# Heme oxygenase 2 (Hmox2) in Mus musculus (entries 1 to 208 of 417)

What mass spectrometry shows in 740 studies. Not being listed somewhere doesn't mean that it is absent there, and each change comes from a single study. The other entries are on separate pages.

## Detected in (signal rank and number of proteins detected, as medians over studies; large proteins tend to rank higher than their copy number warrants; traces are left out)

liver-recruited macrophages [rank 260 of 4600 (1 study)]
spermatocytes [rank 320 of 7000 (1 study)]
round spermatids [rank 430 of 6100 (2 studies, 380 to 480)]
dorsal root ganglion macrophages [rank 250 of 1900 (1 study)]
Hoxb8-derived macrophages [rank 430 of 5100 (2 studies, 340 to 520)]
mini-oocytes [rank 470 of 6000 (1 study)]
macrophages [rank 480 of 5500 (2 studies, 380 to 580)]
spermatogonia [rank 510 of 5900 (2 studies, 400 to 610)]
testis [rank 490 of 5500 (8 studies, middle half 290 to 1000)]
splenic red pulp macrophages [rank 540 of 6400 (1 study)]
cerebral microvessels [rank 390 of 2300 (1 study)]
Hoxb8 progenitor cells [rank 570 of 4800 (1 study)]
gonadal white adipocytes [rank 740 of 7600 (1 study)]
cultured microglia [rank 710 of 7000 (1 study)]
osteoclasts [rank 500 of 3400 (1 study)]
pancreatic cancer organoids [rank 610 of 5100 (1 study)]
liver sinusoidal endothelial cells [rank 690 of 6500 (1 study)]
lung neutrophils [rank 550 of 4000 (2 studies, 260 to 850)]
hematopoietic progenitor cells [rank 720 of 6600 (1 study)]
MutuDC cells [rank 720 of 6400 (1 study)]
peritoneal mast cells [rank 620 of 4700 (1 study)]
diaphragm [rank 720 of 6100 (1 study)]
colon (Mus musculus with Citrobacter rodentium) [rank 650 of 4700 (1 study)]
full-grown oocytes [rank 550 of 3200 (2 studies, 540 to 550)]
colon epithelium (Mus musculus with Citrobacter rodentium) [rank 790 of 6300 (1 study)]
dorsal root ganglion [rank 890 of 7900 (3 studies, 780 to 1100)]
bone marrow-derived dendritic cells [rank 550 of 2900 (2 studies, 460 to 630)]
peritoneal macrophages [rank 840 of 6800 (1 study)]
GT1-7 cells [rank 620 of 3700 (1 study)]
Hoxb8-derived neutrophils [rank 640 of 3900 (1 study)]
bone marrow-derived dendritic cells (Mus musculus with Murine coronavirus) [rank 520 of 2600 (1 study)]
bone marrow pro/pre-B cells [rank 670 of 4200 (1 study)]
immortalized bone marrow-derived macrophages [rank 690 of 4300 (4 studies, 520 to 1800)]
peritoneal exudate cells [rank 720 of 4700 (1 study)]
preosteoclasts [rank 790 of 5600 (1 study)]
primary neurons [rank 1000 of 9200 (1 study)]
muscle-tendon junction [rank 630 of 3400 (1 study)]
bone marrow-derived macrophages [rank 640 of 3600 (13 studies, middle half 490 to 840)]
LLC cells [rank 800 of 5500 (1 study)]
microglia [rank 830 of 5600 (10 studies, middle half 680 to 1200)]
sperm [rank 740 of 4200 (3 studies, 580 to 940)]
spleen B cells [rank 880 of 5900 (2 studies, 710 to 1100)]
pancreatic epithelial cells [rank 840 of 5400 (1 study)]
alveolar macrophages [rank 740 of 4000 (1 study)]
bEnd.3 cells [rank 870 of 5300 (2 studies, 490 to 1300)]
LM3 cells [rank 910 of 5800 (1 study)]
pancreatic cancer cells [rank 1000 of 7100 (1 study)]
hepatocytes [rank 900 of 5300 (4 studies, 360 to 2000)]
marginal zone B cells [rank 870 of 4900 (1 study)]
splenic marginal zone B cells [rank 880 of 4900 (1 study)]
activated B cells [rank 1100 of 7800 (2 studies, 930 to 1300)]
bone marrow inflammatory monocytes [rank 1100 of 6700 (1 study)]
fibroblasts [rank 1000 of 6400 (2 studies, 1000 to 1100)]
thalamus [rank 1200 of 8800 (1 study)]
Th2 cells [rank 1100 of 7200 (2 studies, 1000 to 1200)]
AML cells [rank 990 of 5600 (1 study)]
thymus [rank 1200 of 7800 (3 studies, 480 to 1500)]
fetal liver HSPCs [rank 820 of 3800 (1 study)]
Neuro-2a cells [rank 970 of 5200 (4 studies, 720 to 1200)]
liver endothelial cells [rank 860 of 4100 (1 study)]
blood progenitor cells [rank 1200 of 8300 (1 study)]
oocytes and preimplantation embryos [rank 690 of 2600 (1 study)]
hippocampal CA pyramidal cell layer [rank 830 of 3800 (1 study)]
gastric epithelial cells [rank 910 of 4400 (1 study)]
KP-1 cells [rank 840 of 3600 (1 study)]
femur [rank 1100 of 6200 (1 study)]
triceps brachii muscle [rank 630 of 2000 (1 study)]
corpus callosum [rank 1000 of 5100 (2 studies, 910 to 1100)]
B cells [rank 1100 of 6000 (3 studies, 610 to 1600)]
bone marrow neutrophils [rank 910 of 4000 (3 studies, 500 to 1100)]
Hepa 1-6 cells [rank 1100 of 6100 (2 studies, 1000 to 1300)]
J774A.1 cells [rank 1100 of 5900 (1 study)]
hepatoma cells [rank 1400 of 8600 (1 study)]
pre-B cells [rank 800 of 3000 (2 studies, 730 to 860)]
spinal cord macrophages [rank 1300 of 8400 (1 study)]
forebrain excitatory neurons [rank 1000 of 4700 (1 study)]
epididymal white adipose tissue [rank 1100 of 5500 (4 studies, 320 to 1300)]
TtT/GF cells [rank 660 of 2000 (1 study)]
T cells [rank 1200 of 6100 (3 studies, 870 to 2000)]
hypothalamus [rank 1200 of 6000 (7 studies, 640 to 1600)]
KPK cells [rank 920 of 3700 (1 study)]
cardiac endothelial cells [rank 710 of 2100 (1 study)]
MIN6 cells [rank 1200 of 5600 (2 studies, 1100 to 1200)]
NIH-3T3 cells [rank 1100 of 4900 (7 studies, 790 to 2500)]
pelvis [rank 1200 of 6100 (1 study)]
forearm bone [rank 1200 of 6400 (1 study)]
IMG microglial cells [rank 1400 of 7700 (2 studies, 1100 to 1600)]
intestine [rank 1400 of 7600 (3 studies, 1100 to 1800)]
Ba/F3 cells [rank 1100 of 4900 (3 studies, 700 to 1200)]
CD8+ T cells [rank 1300 of 6500 (14 studies, middle half 1000 to 1600)]
naive CD8+ T cells [rank 1100 of 4700 (2 studies, 720 to 1500)]
prefrontal cortex [rank 1200 of 5600 (4 studies, 1000 to 1400)]
B16-F10 cells [rank 1400 of 7400 (1 study)]
lymph node T cells [rank 1300 of 7000 (1 study)]
small cell lung cancer cells [rank 1200 of 5700 (1 study)]
dentate gyrus [rank 1100 of 4700 (1 study)]
hippocampal neurons [rank 1400 of 7300 (2 studies, 980 to 1800)]
Y1 cells [rank 950 of 3400 (1 study)]
cortical GFP-negative cells [rank 1000 of 3900 (2 studies, 850 to 1200)]
pulmonary artery smooth muscle cells [rank 770 of 2200 (1 study)]
synovial fluid cells [rank 920 of 3100 (1 study)]
skeletal muscle fibers [rank 710 of 1800 (1 study)]
ML-1 cells [rank 1400 of 7000 (1 study)]
germinal vesicle oocytes [rank 1000 of 3800 (2 studies, 880 to 1200)]
LSK hematopoietic stem and progenitor cells [rank 650 of 1500 (1 study)]
pancreatic islets [rank 1400 of 7200 (4 studies, 730 to 2700)]
N9 microglia [rank 1300 of 6300 (1 study)]
pericytes [rank 1200 of 5000 (1 study)]
striatum [rank 1300 of 5400 (8 studies, middle half 1200 to 1300)]
renal proximal tubule cells [rank 780 of 2000 (1 study)]
monocytic MDSCs [rank 750 of 1900 (1 study)]
CLU177 cells [rank 1100 of 4100 (1 study)]
oocytes [rank 920 of 2800 (6 studies, 250 to 2100)]
mixed forebrain culture [rank 1000 of 3300 (1 study)]
BV-2 cells [rank 1400 of 6100 (4 studies, 1100 to 2000)]
cytotoxic T cells [rank 1400 of 6600 (5 studies, 1000 to 1500)]
dentate gyrus granule cell layer [rank 1100 of 3700 (1 study)]
Purkinje cells [rank 900 of 2600 (1 study)]
kidney glomerulus [rank 1700 of 8800 (1 study)]
bone marrow monocytes [rank 1100 of 4100 (1 study)]
bone marrow-derived macrophages (Mus musculus with Mycobacterium avium) [rank 820 of 2100 (1 study)]
Hoxb8-FL cells [rank 910 of 2600 (1 study)]
1-cell embryo [rank 800 of 2000 (2 studies, 750 to 850)]
cortical neurons (Mus musculus with West Nile virus) [rank 1200 of 4800 (1 study)]
forebrain [rank 1600 of 7600 (1 study)]
2-cell embryo [rank 780 of 1800 (2 studies, 660 to 890)]
CD4+ T cells [rank 1500 of 6600 (8 studies, middle half 890 to 1700)]
spleen [rank 1500 of 6300 (12 studies, middle half 1200 to 1700)]
colon epithelial cells [rank 1300 of 4700 (5 studies, 940 to 1700)]
retinal progenitor cells [rank 1300 of 4700 (1 study)]
tendon [rank 1100 of 3600 (1 study)]
embryo head [rank 1600 of 7400 (1 study)]
intestinal organoids [rank 1300 of 4600 (3 studies, 1200 to 2900)]
astrocytes [rank 1600 of 6800 (2 studies, 1400 to 1700)]
frontal cortex [rank 1400 of 5400 (2 studies)]
ventral tegmental area [rank 1100 of 3200 (1 study)]
immortalized macrophages [rank 1100 of 3400 (2 studies, 580 to 1600)]
glomerular endothelial cells [rank 1200 of 4000 (1 study)]
cerebral cortex [rank 1300 of 5000 (13 studies, middle half 1100 to 1500)]
brain [rank 1400 of 5000 (42 studies, middle half 1100 to 1800)]
activated T cells [rank 910 of 2300 (1 study)]
primary hepatocytes [rank 1300 of 4900 (2 studies, 540 to 2100)]
left ventricle [rank 1300 of 4700 (6 studies, 720 to 1600)]
subcutaneous white adipose tissue [rank 1500 of 6100 (3 studies, 1200 to 2400)]
brain endothelial cells [rank 1300 of 4300 (5 studies, 1100 to 1900)]
MII oocytes [rank 1400 of 5200 (3 studies, 510 to 2900)]
cortex [rank 1100 of 3400 (4 studies, 900 to 1400)]
RAW264.7 cells [rank 1400 of 4900 (5 studies, 220 to 1700)]
brown adipose tissue [rank 1300 of 4300 (11 studies, middle half 1000 to 1400)]
T-cell blasts [rank 1300 of 4100 (1 study)]
nucleus accumbens [rank 1500 of 5400 (1 study)]
B16 cells [rank 1500 of 5600 (1 study)]
RAW264.7 cells (Mus musculus with Streptococcus suis) [rank 1100 of 2800 (1 study)]
heart endothelial cells [rank 580 of 820 (1 study)]
C2C12 myotubes [rank 1200 of 3700 (4 studies, 440 to 2000)]
hippocampus [rank 1300 of 4300 (40 studies, middle half 930 to 1600)]
RIL-175 cells [rank 880 of 1900 (1 study)]
embryonic cerebral cortex [rank 1600 of 6200 (2 studies, 1000 to 2100)]
bone marrow [rank 1400 of 4400 (4 studies, 610 to 1500)]
paw skin [rank 1700 of 6900 (2 studies, 1400 to 1900)]
mast cells [rank 1700 of 6600 (1 study)]
embryonic fibroblasts [rank 1400 of 5000 (25 studies, middle half 1200 to 1800)]
cortical neurons [rank 1500 of 5200 (8 studies, middle half 1000 to 1700)]
soleus muscle [rank 1400 of 4500 (6 studies, 650 to 1800)]
lymph node fibroblastic reticular cells [rank 1100 of 2800 (1 study)]
hematopoietic stem cells [rank 820 of 1500 (3 studies, 820 to 1200)]
gonadal adipose tissue [rank 1700 of 6400 (1 study)]
right ventricle [rank 1500 of 4800 (4 studies, 1200 to 2100)]
quadriceps muscle [rank 1200 of 3100 (3 studies, 480 to 1500)]
subcutaneous adipose tissue [rank 2000 of 8700 (1 study)]
blood basophils [rank 1300 of 3700 (1 study)]
small intestine [rank 1700 of 6000 (2 studies, 1400 to 1900)]
pancreas [rank 1800 of 7000 (3 studies, 1700 to 2000)]
heart left ventricle [rank 1400 of 4200 (5 studies, 1000 to 2200)]
adipose tissue [rank 1800 of 6500 (1 study)]
calvaria [rank 1500 of 4600 (1 study)]
metaphase II oocytes [rank 900 of 1600 (1 study)]
mIMCD-3 cells [rank 1600 of 5100 (2 studies, 780 to 2400)]
spinal cord [rank 1300 of 3300 (5 studies, 720 to 1500)]
Pfa1 embryonic fibroblasts [rank 1200 of 2800 (1 study)]
pluripotent stem cells [rank 1900 of 7000 (1 study)]
spinal cord stem cell cultures [rank 1600 of 4900 (1 study)]
MEF cells [rank 1600 of 5100 (1 study)]
Pfa1 cells [rank 1400 of 4100 (1 study)]
heart [rank 1400 of 4000 (30 studies, middle half 1200 to 1700)]
neural stem cells [rank 1400 of 4000 (3 studies, 1400 to 1500)]
lung [rank 1700 of 5700 (19 studies, middle half 1200 to 2100)]
γδT17 cells [rank 1800 of 6100 (1 study)]
brainstem [rank 1600 of 5000 (2 studies, 1600 to 1700)]
cortico-hippocampal neurons [rank 1400 of 3800 (1 study)]
cultured hippocampal neurons [rank 1500 of 4400 (1 study)]
EpH4 cells [rank 980 of 1800 (1 study)]
BMA3.1A7 cells [rank 1700 of 5500 (1 study)]
olfactory bulb [rank 1400 of 3600 (3 studies, 1200 to 1500)]
heart infarct border zone [rank 1300 of 2900 (1 study)]
NSC-34 cells [rank 1900 of 6300 (1 study)]
skeletal muscle [rank 1400 of 3600 (13 studies, middle half 820 to 1500)]
granulosa cells [rank 1300 of 3200 (1 study)]
large intestine [rank 2000 of 7300 (1 study)]
neuroblastoma tumor [rank 2200 of 8200 (2 studies, 1500 to 2800)]
cecal submucosal edema [rank 1100 of 2100 (1 study)]
calvarial osteoblasts [rank 1700 of 4800 (1 study)]
cerebellum [rank 1500 of 3600 (11 studies, middle half 1200 to 1700)]
E0771 cells [rank 1900 of 6000 (1 study)]
preMegE bone marrow progenitors [rank 1600 of 4200 (1 study)]
tenocytes [rank 1900 of 6200 (1 study)]
cardiac outflow tract [rank 1900 of 6200 (1 study)]
aortic arch [rank 1100 of 1900 (2 studies, 670 to 1500)]